**Homo sapiens TSNAX – Translin-associated protein X (entries 1 to 282 of 846)**

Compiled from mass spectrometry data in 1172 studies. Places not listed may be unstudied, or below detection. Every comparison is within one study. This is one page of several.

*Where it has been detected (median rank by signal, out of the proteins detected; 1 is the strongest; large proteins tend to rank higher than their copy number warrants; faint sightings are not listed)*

- anterior lens capsule — rank 77 of 5500 (1 study)
- UM-UC-3 cells — rank 99 of 5200 (1 study)
- tumor pericytes — rank 120 of 5600 (1 study)
- C3A cells — rank 99 of 3400 (1 study)
- SK-HEP-1 cells — rank 120 of 3600 (1 study)
- epithelial cells — rank 110 of 2900 (1 study)
- Burkitt lymphoma tumor — rank 150 of 4900 (1 study)
- patient-derived tumoroids — rank 370 of 6600 (1 study)
- myotubes — rank 350 of 4800 (1 study)
- articular chondrocytes — rank 500 of 7200 (1 study)
- NCI-H838 cells — rank 370 of 3100 (1 study)
- neurons — rank 540 of 5800 (1 study)
- double-positive cells — rank 550 of 5800 (1 study)
- vertebra bone marrow — rank 640 of 5400 (1 study)
- HEK293T cells (Homo sapiens with Severe acute respiratory syndrome coronavirus 2) — rank 670 of 5200 (1 study)
- naive T cells — rank 750 of 5400 (1 study)
- GSC456 glioblastoma stem cells — rank 860 of 7000 (1 study)
- germinal vesicle oocytes — rank 810 of 6000 (1 study)
- memory T cells — rank 780 of 5500 (1 study)
- pelvis bone marrow — rank 790 of 5500 (1 study)
- skull bone marrow — rank 720 of 4300 (1 study)
- embryoid bodies — rank 930 of 7200 (1 study)
- MelJuSo cells — rank 780 of 5000 (2 studies, 250 to 1300)
- telencephalic organoids — rank 840 of 5900 (1 study)
- COR-L24 cells — rank 1000 of 8500 (1 study)
- OVCAR-8 cells — rank 870 of 6000 (3 studies, 600 to 1400)
- SNU-C5 cells (Homo sapiens with Escherichia coli) — rank 1100 of 9100 (1 study)
- KM12L4a cells — rank 880 of 5600 (1 study)
- skin tumor — rank 960 of 6500 (1 study)
- 2-cell embryo — rank 940 of 6100 (1 study)
- testis — rank 750 of 3900 (2 studies, 530 to 970)
- SIG-M5 cells — rank 930 of 5800 (1 study)
- SNU-C5 cells — rank 1100 of 8000 (1 study)
- MD55A3 cells — rank 1100 of 7700 (1 study)
- CHME3 cells — rank 760 of 3800 (1 study)
- AMO-1 cells — rank 900 of 5300 (1 study)
- ABC-1 cells — rank 720 of 3300 (1 study)
- mammary xenograft tumor (Homo sapiens with Mus musculus) — rank 1100 of 8100 (1 study)
- CD4+CCR6+ T cells — rank 890 of 5000 (1 study)
- ovarian tumor — rank 1100 of 7300 (3 studies, 800 to 1600)
- cultured breast cell line — rank 1100 of 6900 (1 study)
- U937 cells — rank 940 of 5400 (6 studies, 590 to 2400)
- Flp-In 293 cells — rank 1100 of 7700 (1 study)
- semen — rank 550 of 1800 (1 study)
- KM12SM cells — rank 1100 of 6700 (1 study)
- MM6 cells — rank 1000 of 5900 (1 study)
- NB1 cells — rank 1200 of 8300 (2 studies, 930 to 1500)
- pancreatic neuroendocrine neoplasm — rank 1100 of 7000 (1 study)
- MUTZ-3 cells — rank 870 of 4200 (1 study)
- intestinal epithelial cell monolayers — rank 1000 of 5500 (1 study)
- synovial membrane — rank 1200 of 7000 (1 study)
- A549-hACE2 cells (Homo sapiens with Severe acute respiratory syndrome coronavirus 2) — rank 1100 of 6700 (1 study)
- cartilage chondrocytes — rank 780 of 3100 (1 study)
- pelvis — rank 1000 of 5400 (1 study)
- ME-1 cells — rank 1100 of 5800 (1 study)
- QBI-293 cells — rank 1200 of 7000 (1 study)
- iPSC-derived neuronal cells — rank 1200 of 7600 (1 study)
- K029A cells — rank 1200 of 6600 (1 study)
- cultured cancer cells — rank 1300 of 8300 (1 study)
- SCaBER cells — rank 1100 of 5400 (1 study)
- RERF-LC-KJ cells — rank 830 of 3300 (1 study)
- KM12C cells — rank 1200 of 6800 (1 study)
- peripheral blood leukemia cells — rank 1100 of 5600 (3 studies, 830 to 1500)
- A549-hACE2 cells — rank 1200 of 6700 (1 study)
- lens — rank 430 of 880 (2 studies, 380 to 480)
- BT-20 cells — rank 1100 of 6000 (2 studies, 870 to 1400)
- AML blasts — rank 1100 of 5800 (2 studies, 970 to 1300)
- monocytes — rank 870 of 3400 (2 studies, 63 to 1700)
- Ishikawa cells — rank 1100 of 5400 (2 studies, 870 to 1300)
- RS4;11 cells — rank 1100 of 5800 (1 study)
- HLE-B3 cells — rank 1000 of 4600 (1 study)
- adipose tissue mast cells — rank 820 of 3000 (1 study)
- NT2 cells — rank 1200 of 6100 (2 studies, 940 to 1400)
- WaGa cells (Homo sapiens with Merkel cell polyomavirus) — rank 980 of 4200 (1 study)
- MO3.13 cells — rank 740 of 2400 (2 studies, 430 to 1100)
- CD34+ hematopoietic stem/progenitor cells — rank 1300 of 7000 (1 study)
- frontal lobe — rank 830 of 3000 (1 study)
- MEL202 R625G-DEG cells — rank 1400 of 7900 (1 study)
- colorectal cancer organoids — rank 1200 of 6300 (2 studies)
- lymphoma cell lines — rank 1500 of 9100 (1 study)
- SKM-1 cells — rank 1200 of 6000 (1 study)
- SK-N-BE(2) cells — rank 1200 of 6600 (2 studies, 1200 to 1300)
- Mono-Mac-6 cells — rank 1200 of 6000 (1 study)
- KG-1 cells — rank 1200 of 6000 (1 study)
- WM239A cells — rank 1300 of 7200 (1 study)
- LM3 cells — rank 1100 of 5300 (1 study)
- fibroblasts (Homo sapiens with Murine respirovirus) — rank 1300 of 7300 (1 study)
- Ewing sarcoma cells — rank 1300 of 7300 (1 study)
- Hep3B2.1-7 cells — rank 1300 of 6600 (1 study)
- MOLT-4 cells — rank 1200 of 5600 (2 studies, 950 to 1400)
- OCI-AML2 cells — rank 1100 of 5200 (2 studies, 1100 to 1200)
- seminal plasma — rank 440 of 780 (1 study)
- iPSC-derived neural cells — rank 1400 of 8300 (1 study)
- high-grade glioma — rank 930 of 3500 (2 studies, 820 to 1000)
- mammary epithelial and breast cancer cell lines — rank 1000 of 4300 (1 study)
- mobilized peripheral blood CD34+ cells — rank 1500 of 8300 (1 study)
- ovarian clear cell carcinoma cells — rank 1200 of 6100 (1 study)
- medulloblastoma tumor — rank 1500 of 8300 (1 study)
- Merkel cell carcinoma xenograft tumor (Homo sapiens with Mus musculus) — rank 1700 of 11000 (1 study)
- PC-3 and PC-3M cells — rank 820 of 2600 (1 study)
- chronic lymphocytic leukemia cells — rank 1000 of 3800 (3 studies, 570 to 1400)
- skin mast cells — rank 880 of 2900 (1 study)
- medulloblastoma — rank 1400 of 7700 (2 studies)
- SK-N-BE(2) cells (Homo sapiens with Human alphaherpesvirus 3) — rank 1200 of 5600 (1 study)
- sputum — rank 820 of 2600 (1 study)
- conventional CD4+ T cells — rank 890 of 3000 (1 study)
- A549-ACE2 cells (Homo sapiens with Severe acute respiratory syndrome coronavirus 2) — rank 1200 of 5700 (3 studies, 920 to 2200)
- A549-ACE2 cells — rank 1200 of 5700 (3 studies, 910 to 2000)
- A549 cells (Homo sapiens with Simian adenovirus Y25 with Severe acute respiratory syndrome coronavirus 2) — rank 1300 of 6400 (1 study)
- CD3+ T cells — rank 920 of 3100 (1 study)
- pancreatic ductal adenocarcinoma xenograft (Homo sapiens with Mus musculus) — rank 880 of 2800 (1 study)
- SH-SY5Y cells — rank 1400 of 7300 (14 studies, middle half 1300 to 2000)
- cervical squamous cell carcinoma cells — rank 1300 of 6300 (1 study)
- OPM-2 cells — rank 1500 of 8100 (1 study)
- 1321N1 cells — rank 1700 of 11000 (1 study)
- AML cells — rank 1300 of 5800 (4 studies, 1100 to 2800)
- Huh7 xenograft tumor (Homo sapiens with Mus musculus) — rank 1100 of 4400 (1 study)
- neutrophils — rank 900 of 2900 (5 studies, 530 to 1000)
- SET-2 cells — rank 1300 of 5900 (1 study)
- LNCaP AI cells — rank 1400 of 6700 (1 study)
- iPSC-derived dopaminergic neurons — rank 1600 of 8800 (1 study)
- synovial fibroblasts — rank 1300 of 6000 (1 study)
- HEK293T cells — rank 1200 of 5300 (45 studies, middle half 980 to 1500)
- EOL-1 cells — rank 1300 of 5900 (1 study)
- BEAS-2B cells — rank 1200 of 5100 (2 studies, 480 to 2000)
- colon cancer cells — rank 1300 of 6100 (1 study)
- PNT1A cells — rank 1200 of 5300 (1 study)
- 293T cells (Homo sapiens with Severe acute respiratory syndrome coronavirus 2) — rank 1500 of 7600 (1 study)
- U1 cells (Homo sapiens with Human immunodeficiency virus 1) — rank 1400 of 6400 (1 study)
- reticulocytes — rank 580 of 1200 (1 study)
- MDA-MB-231-LM2 cells — rank 1300 of 5600 (1 study)
- mesangial cells — rank 1400 of 6800 (1 study)
- OCI-AML5 cells — rank 1300 of 5900 (1 study)
- glioblastoma cells — rank 1400 of 6800 (4 studies, 1000 to 2600)
- SD-1 cells — rank 1300 of 5700 (1 study)
- retinal pigment epithelium — rank 1500 of 7100 (1 study)
- Kasumi-1 cells — rank 1200 of 4500 (3 studies, 620 to 1700)
- kidney tubular epithelial cells — rank 1700 of 9200 (1 study)
- OECM-1 cells — rank 1400 of 6700 (1 study)
- U2OS cells — rank 1300 of 5400 (17 studies, middle half 1000 to 1700)
- 293T cells — rank 1300 of 5400 (2 studies, 1000 to 1500)
- melanoma — rank 1500 of 7300 (3 studies, 970 to 1700)
- HepAD38 cells — rank 1200 of 4400 (1 study)
- leukemic stem/progenitor cells — rank 1600 of 7800 (1 study)
- JeKo-1 cells — rank 1300 of 5500 (1 study)
- differentiated neural progenitor cells — rank 1400 of 5900 (1 study)
- HaCaT cells (Homo sapiens with Human alphaherpesvirus 1) — rank 1400 of 5800 (1 study)
- cancer cell lines — rank 1500 of 6900 (2 studies)
- red blood cells — rank 520 of 840 (3 studies, 500 to 600)
- pancreatic cancer cell lines — rank 1100 of 3500 (1 study)
- NB4 cells — rank 1300 of 4900 (2 studies, 980 to 1500)
- NCI-H1975 cells — rank 1300 of 5500 (2 studies, 460 to 2200)
- K562 cells — rank 1400 of 5900 (23 studies, middle half 1200 to 1800)
- HL-60 cells — rank 1200 of 4600 (6 studies, 940 to 1800)
- iPSC-derived myoblasts — rank 1400 of 5700 (1 study)
- Jurkat cells — rank 1400 of 5600 (19 studies, middle half 1200 to 1700)
- LOUCY cells — rank 1100 of 3600 (1 study)
- HT-29 cells — rank 1600 of 7500 (5 studies, 1200 to 2400)
- bone marrow reticulocytes — rank 760 of 1700 (1 study)
- A549 cells (Homo sapiens with Influenza B virus) — rank 1300 of 5300 (1 study)
- metastatic tumor — rank 830 of 2100 (1 study)
- PL-21 cells — rank 1400 of 5700 (1 study)
- A549 cells (Homo sapiens with Human adenovirus C serotype 5) — rank 1400 of 5600 (1 study)
- HEK293 Flp-In cells — rank 1700 of 8400 (1 study)
- HK-2 cells — rank 1200 of 4600 (2 studies, 820 to 1700)
- PLB-985 cells — rank 1400 of 5900 (1 study)
- JHOC-5 cells — rank 1500 of 6900 (2 studies, 1200 to 1800)
- RD cells (Homo sapiens with Enterovirus A71) — rank 940 of 2600 (1 study)
- OCI cells — rank 1000 of 2900 (1 study)
- regulatory T cells — rank 1000 of 3100 (1 study)
- tumor — rank 1500 of 6200 (1 study)
- OVCAR-3 cells — rank 1600 of 7300 (3 studies, 1400 to 3100)
- C-28/I2 cells — rank 1200 of 3800 (1 study)
- CD34+ bone marrow cells — rank 1200 of 4100 (1 study)
- NALM-6 cells — rank 1700 of 8100 (1 study)
- SK-MEL-28 cells — rank 1600 of 7000 (2 studies, 1500 to 1600)
- A431 cells — rank 1500 of 6200 (4 studies, 1100 to 3700)
- THP-1 macrophages (Homo sapiens with Vaccinia virus) — rank 1600 of 7200 (1 study)
- UPMD2 cells — rank 1100 of 3200 (1 study)
- Ewing sarcoma xenograft tumors (Homo sapiens with Mus musculus) — rank 1400 of 5600 (1 study)
- SW620 cells — rank 1500 of 6500 (5 studies, 1300 to 1900)
- A-498 cells — rank 1400 of 5300 (2 studies, 1300 to 1500)
- thymus — rank 1100 of 3100 (1 study)
- HCC1937 cells — rank 1200 of 4100 (1 study)
- Calu-3 cells (Homo sapiens with Severe acute respiratory syndrome coronavirus 2) — rank 1700 of 7400 (4 studies, 1200 to 3600)
- HMy2.C1R cells — rank 1700 of 7700 (1 study)
- MKL-1 cells (Homo sapiens with Merkel cell polyomavirus) — rank 1200 of 3900 (1 study)
- MDA-MB-468 cells — rank 1400 of 5600 (5 studies, 1300 to 1800)
- UT-7 cells — rank 1500 of 5900 (1 study)
- pancreatic stellate cells — rank 1300 of 4200 (1 study)
- BT-474 cells — rank 1500 of 5800 (4 studies, 640 to 1900)
- hTERT RPE-1 cells — rank 1700 of 7800 (2 studies, 1500 to 1900)
- ML-2 cells — rank 1500 of 5800 (1 study)
- peripheral blood AML blasts — rank 1400 of 5500 (1 study)
- stratum corneum — rank 1200 of 3500 (1 study)
- A1847 cells — rank 1300 of 4400 (1 study)
- Ramos cells — rank 1300 of 4500 (5 studies, 1100 to 1600)
- prostate tumor orthograft (Homo sapiens with Mus musculus) — rank 1100 of 3000 (1 study)
- rectal cancer — rank 1200 of 4000 (1 study)
- KBM-7 cells — rank 1700 of 7500 (1 study)
- sperm — rank 970 of 2400 (8 studies, middle half 620 to 1500)
- skin organoid epidermis — rank 1700 of 7100 (1 study)
- MDA-MB-415 cells — rank 1300 of 4000 (1 study)
- foreskin fibroblasts — rank 1400 of 5100 (2 studies, 1300 to 1500)
- patient-derived glioblastoma cells — rank 1300 of 4100 (1 study)
- IMR-32 cells — rank 1100 of 3200 (1 study)
- blood — rank 610 of 950 (1 study)
- MCF7 and T47D cells — rank 1700 of 7400 (1 study)
- HFFF-TERT fibroblasts (Homo sapiens with Human betaherpesvirus 5) — rank 1700 of 7000 (2 studies, 1400 to 2000)
- BT-549 cells — rank 1500 of 5900 (4 studies, 810 to 2300)
- RD cells — rank 1800 of 7700 (2 studies, 1600 to 1900)
- HEL92.1.7 cells — rank 1500 of 5800 (1 study)
- pancreatic duct-like organoids — rank 1400 of 5200 (2 studies, 1400 to 1500)
- HCT116 cells — rank 1500 of 5700 (29 studies, middle half 1300 to 1800)
- MV4-11 cells — rank 1600 of 6300 (6 studies, 1000 to 1600)
- HEK293 cells — rank 1600 of 6000 (45 studies, middle half 1200 to 2100)
- RPMI-8226 cells — rank 1600 of 6200 (2 studies, 1500 to 1700)
- H9 embryonic stem cells — rank 1400 of 4600 (1 study)
- bone marrow — rank 1300 of 3800 (2 studies, 590 to 1900)
- induced pluripotent stem cells — rank 1700 of 7300 (17 studies, middle half 1500 to 2300)
- H460 cells — rank 1400 of 4800 (2 studies, 780 to 2000)
- HFFF-TERT fibroblasts (Homo sapiens with Vaccinia virus) — rank 1700 of 6900 (2 studies, 1300 to 2100)
- skin-derived mast cells — rank 1300 of 4100 (1 study)
- RPE1 cells — rank 1300 of 3800 (4 studies, 1000 to 1700)
- TT cells — rank 1800 of 8100 (1 study)
- AsPC-1 cells — rank 1500 of 5300 (2 studies, 930 to 2100)
- SK-MEL-147 cells — rank 1800 of 8000 (1 study)
- HK-2 cells (Homo sapiens with Severe acute respiratory syndrome coronavirus 2) — rank 1400 of 4300 (1 study)
- Huh1 cells — rank 1600 of 5900 (2 studies, 1100 to 2000)
- tear fluid — rank 1100 of 3000 (5 studies, 960 to 1300)
- blastocyst — rank 1600 of 5800 (1 study)
- enteroids — rank 1600 of 6300 (1 study)
- H1299 cells — rank 1800 of 7500 (2 studies, 980 to 2600)
- SW480 cells — rank 1700 of 6900 (7 studies, 890 to 3600)
- ChiPS4 cells — rank 1300 of 3900 (1 study)
- HPB-ALL cells — rank 1200 of 3200 (1 study)
- pericytes (Homo sapiens with Human immunodeficiency virus 1 with Severe acute respiratory syndrome coronavirus 2) — rank 1700 of 6500 (1 study)
- DAOY cells — rank 1600 of 5900 (2 studies, 1100 to 2100)
- pericytes — rank 1700 of 6500 (1 study)
- pericytes (Homo sapiens with Severe acute respiratory syndrome coronavirus 2) — rank 1700 of 6500 (1 study)
- blood neutrophils — rank 1200 of 3500 (10 studies, middle half 1100 to 1400)
- NCI-H1650 cells — rank 1200 of 3300 (1 study)
- HFFF-TERT fibroblasts — rank 1700 of 6900 (2 studies, 1300 to 2200)
- OV81.2 cells — rank 1800 of 7200 (1 study)
- epidermis — rank 1000 of 2400 (2 studies, 1000 to 1100)
- ACHN cells — rank 1200 of 3400 (1 study)
- KG-1a cells — rank 1600 of 6000 (1 study)
- induced regulatory T cells — rank 1300 of 3500 (1 study)
- LS180 cells — rank 2200 of 11000 (1 study)
- HMEC-1 cells — rank 1200 of 3300 (1 study)
- limbal epithelial stem cells — rank 1400 of 4100 (1 study)
- A549 cells — rank 1700 of 6500 (24 studies, middle half 1400 to 2100)
- H441 cells — rank 1900 of 7700 (2 studies, 1800 to 2000)
- Caki-1 cells — rank 1000 of 2300 (2 studies, 670 to 1400)
- A549 cells (Homo sapiens with Influenza A virus) — rank 1800 of 7100 (4 studies, 1100 to 2400)
- SK-MEL-239 cells — rank 1500 of 4700 (1 study)
- LS1034 cells — rank 1900 of 7900 (1 study)
- hematopoietic stem cells — rank 1300 of 3500 (1 study)
- TEX cells — rank 1800 of 6800 (1 study)
- prefrontal cortex — rank 1500 of 5100 (2 studies, 700 to 2400)
- neuroblastoma cells — rank 1300 of 3800 (1 study)
- RKO cells — rank 1600 of 5600 (8 studies, middle half 1400 to 1900)
- imBMEP-A cells — rank 1300 of 3500 (1 study)
- THP-1 cells — rank 1500 of 5000 (16 studies, middle half 1300 to 1600)
- MOLM-13 cells — rank 1700 of 5800 (3 studies, 1600 to 2100)
- A375R cells — rank 1600 of 5600 (1 study)
- DLD-1 cells — rank 1400 of 4200 (8 studies, middle half 1300 to 1600)
- MCF7-TR cells — rank 1200 of 3100 (1 study)
- vertebra — rank 1700 of 5700 (1 study)
- HT-1080 cells — rank 1600 of 5000 (5 studies, 1300 to 3000)
- cerebral organoids — rank 1700 of 5700 (8 studies, middle half 1400 to 1900)
- Panc-1 cells — rank 1700 of 6200 (6 studies, 1300 to 4600)
- KARPAS-45 cells — rank 1300 of 3400 (1 study)
- low-density neutrophils — rank 1300 of 3200 (1 study)
- PC-3 cells — rank 1800 of 6400 (9 studies, middle half 1500 to 1900)
- oral squamous cell carcinoma tissue — rank 910 of 1700 (1 study)
- glioblastoma stem cells — rank 1300 of 3400 (1 study)
- brain organoids (Homo sapiens with Oropouche virus) — rank 1600 of 5200 (1 study)
- stem cell-derived cardiomyocyte aggregates — rank 1400 of 4000 (1 study)
- blood platelets — rank 1300 of 3200 (3 studies, 1100 to 2000)
- SKOV3-IP1 cells — rank 1800 of 6300 (1 study)
- SUM159PT cells — rank 1700 of 5600 (5 studies, 1400 to 2000)